# Caenorhabditis elegans CELE_T09A5.15 (Small integral membrane protein 26) [Q7YTK7]

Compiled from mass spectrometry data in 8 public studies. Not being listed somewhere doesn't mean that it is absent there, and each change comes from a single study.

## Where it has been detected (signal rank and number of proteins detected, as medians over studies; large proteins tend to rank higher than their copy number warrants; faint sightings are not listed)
- whole organism [rank 1700 of 3500 (3 studies, 1700 to 2400)]
- whole body [rank 2700 of 5100 (4 studies, 2300 to 3200)]

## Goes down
- UV-B (60 mJ/cm2, 6 h) vs mock treatment — whole L1 larvae of Caenorhabditis elegans lin-52(n771) mutants — 1.6× (n=5)
- day 5 vs day 1 of adulthood, wild type — whole adult C. elegans worms — quantified only in WT day 1 (n=4)
- adult day 12 vs adult day 2, both control RNAi — whole adult Caenorhabditis elegans worms fed E. coli HT115 — 1.5× (n=5)